Title: Fecal metabolites in colorectal adenoma compared with healthy adults

Stool from people with colorectal adenoma, the benign polyp that can precede colorectal cancer, was compared with stool from people whose colonoscopy showed no colorectal disease. Metabolites were measured by targeted LC-MS/MS in negative ion mode. Fecal metabolites reflect host tissue, diet and gut microbes together.

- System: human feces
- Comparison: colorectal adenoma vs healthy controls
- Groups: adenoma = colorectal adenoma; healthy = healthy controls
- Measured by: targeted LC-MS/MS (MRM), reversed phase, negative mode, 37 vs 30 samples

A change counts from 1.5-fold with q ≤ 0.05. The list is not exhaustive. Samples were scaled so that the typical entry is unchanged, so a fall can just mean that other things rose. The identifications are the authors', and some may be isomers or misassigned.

Of 520 compounds tested, 62 were higher and 65 lower in “adenoma” than in “healthy”.

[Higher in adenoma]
name	fold	q
5-HETrE or 8-HETrE or 15-HETrE	8x	1e-07
FA 20:3	6.7x	3e-06
14-HDHA	6.1x	0.0006
FA 22:5	5.9x	2e-05
7-Ketodeoxycholic acid	5x	0.03
11,12-EET	4.5x	0.0007
11-HEDE or 15-HEDE	4.4x	8e-07
alpha-Muricholic acid	4.1x	0.03
15-HETE	4x	0.0003
beta-Muricholic acid	4x	0.04
15-OxoETE or 12-OxoETE	3.8x	0.0005
Hydroxypiperazic acid	3.3x	0.003
9-HETE or 5-HETE	3.2x	0.0008
Ursocholic acid	3x	0.03
PC 16:0_16:0	2.9x	0.01
PC 16:0_26:0	2.8x	0.03
Glycohyodeoxycholic acid	2.8x	0.02
12-HETE	2.8x	0.01
Threonyl-Tryptophan	2.7x	0.004
N-Acetylvaline	2.7x	0.01
N-Myristoylglycine	2.6x	0.002
Valyl-Prolyl-Leucine	2.6x	0.02
Glycoursodeoxycholic acid	2.6x	0.001
2-Hydroxy-3-methylbutanoic acid	2.6x	0.02
N-Arachidonoyl alanine	2.5x	0.03
o-Tyrosine	2.5x	8e-07
3-Aminoisobutyric acid	2.4x	0.02
FA 17:1	2.4x	0.002
Glycochenodeoxycholic acid	2.4x	0.001
FA 22:4	2.4x	0.002
FA 20:2	2.3x	0.002
2-Aminoisobutyric acid	2.3x	0.03
PS 16:0_18:1	2.3x	0.03
Val-Gln	2.2x	0.008
Thr-Val	2.2x	0.001
Erythrulose	2.1x	0.03
Valyl-Threonine	2.1x	0.002
Tryptophyl-Leucine	2.1x	0.02
4-Chloro-3-sulfamoylbenzoic acid	2x	0.03
Indoleacetaldehyde	2x	4e-05
FA 26:2	1.9x	0.003
N-Acetyltyrosine	1.9x	0.02
Tetranor-12-HETE	1.8x	0.02
Lithocholic acid 3-sulfate	1.8x	0.04
Leucyl-Tyrosine	1.8x	0.04
N-Palmitoylglycine	1.8x	0.003
Arachidonic acid	1.8x	0.03
Isoleucyl-Tyrosine	1.8x	0.04
Vanillin	1.7x	0.02
FA 19:1	1.7x	0.04
3-Hydroxymyristic acid	1.7x	0.007
Sarcosine	1.7x	0.006
Tryptophan	1.7x	0.05
beta-Alanine	1.7x	0.007
3-(Pyrazol-1-yl)-alanine	1.7x	0.04
Glycocholic acid	1.7x	0.004
8,15-DiHETE	1.7x	0.0003
Isoleucine	1.7x	0.02
Isocitric acid	1.7x	0.05
2-Amino-4-oxovaleric acid	1.6x	0.02
Acetanilide	1.6x	0.004
Tyrosyl-Valine	1.5x	0.05

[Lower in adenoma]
compound	fold	q
(R)-Equol	130x	0.0001
4-Methylhippuric acid	63x	0.0009
Dihydrodaidzein	45x	0.001
2-(4-Hydroxyphenyl)propionic acid	21x	0.003
Cyclamic acid	12x	0.01
4-Aminobenzenesulfonic acid	9.5x	0.001
Quinoline-4-carboxylic acid	9.2x	0.001
2-Aminobenzenesulfonic acid	8.9x	0.001
PG 18:0_16:0	8.6x	2e-06
Caffeic acid	7.7x	0.0004
4-Hydroxyisophthalic acid	7.3x	6e-07
Orsellinic acid or 2-Acetylresorcinol	6.9x	3e-05
3-Methoxysalicylic acid	6.2x	3e-05
3-(3-Hydroxyphenyl)propanoic acid	5.4x	0.003
9,10-DiHOME	4.6x	2e-05
2,3-Dihydroxybenzoic acid or 2,5-Dihydroxybenzoic acid or 3,5-Dihydroxybenzoic acid	4.5x	1e-05
PE O-16:2_16:1	4.3x	0.02
Tricarballylic acid	4.2x	1e-05
9,10-Dihydroxystearic acid	4x	8e-07
12,13-DiHOME	3.9x	9e-07
N-Acetyltyramine	3.8x	0.03
PS 18:1_20:0	3.7x	0.04
Purine	3.6x	0.009
2,6-Dihydroxybenzoic acid	3.3x	0.002
Octadecanedioic acid	3.3x	0.002
N-Lactoyl-phenylalanine	3.2x	0.002
Homogentisic acid	3.2x	0.01
Indolepropionic acid	3.1x	0.04
2-Ethyl-2-hydroxybutyric acid	2.9x	0.04
3-Hydroxypropionic acid	2.9x	0.006
3-Hydroxy-3-methylglutaric acid	2.8x	0.03
2-Oxoglutaric acid	2.8x	0.007
N-Acetyl-5-aminosalicylic acid	2.7x	0.03
Adipic acid	2.6x	0.005
Alanyl-Glutamic acid	2.6x	0.001
Azelaic acid	2.6x	0.007
5-Hydroxyhexanoic acid	2.6x	0.04
4-Hydroxycyclohexylcarboxylic acid	2.6x	0.01
N-Acetylglucosamine 1-phosphate	2.5x	0.03
PE O-20:5_16:0	2.4x	0.03
Indoleacrylic acid	2.4x	0.04
Indole-3-lactic acid	2.4x	8e-07
LPE O-18:2	2.4x	0.01
Sebacic acid	2.3x	0.01
Mevalonate 5-phosphate	2.3x	0.005
FA 32:0	2.2x	0.006
cyclo(Glu-Glu)	2.2x	0.009
3,3-Dimethylglutaric acid	2.2x	0.02
Resolvin E1	2.2x	0.002
Dextrin or Isomaltotriose	2x	0.02
Mucic acid or Glucaric acid	2x	0.02
FA 25:0	1.9x	0.01
Methyl beta-D-galactopyranoside	1.9x	0.02
Mannose	1.9x	0.05
PI 18:2_16:0	1.8x	0.01
Pimelic acid	1.8x	0.03
FA 30:0	1.8x	0.04
Tetradecylphosphonic acid	1.8x	9e-05
1-Methyladenine	1.8x	0.04
Multifidol	1.7x	0.02
Lipoxin A4	1.7x	0.004
1-Methylxanthine	1.7x	0.02
Ribonolactone	1.6x	0.004
Pyruvic acid	1.5x	0.02
Isobutyric acid	1.5x	0.03

Oxidised polyunsaturated fatty acids are higher in adenoma, including HETrE, several HETEs, 14-HDHA and 11,12-EET, along with the muricholic bile acids. The lower side is led by dietary and microbial compounds such as equol, dihydrodaidzein and cyclamic acid, together with the linoleate diols 9,10- and 12,13-DiHOME. The very large folds for food-derived compounds may come from a few individuals and from uncontrolled diet.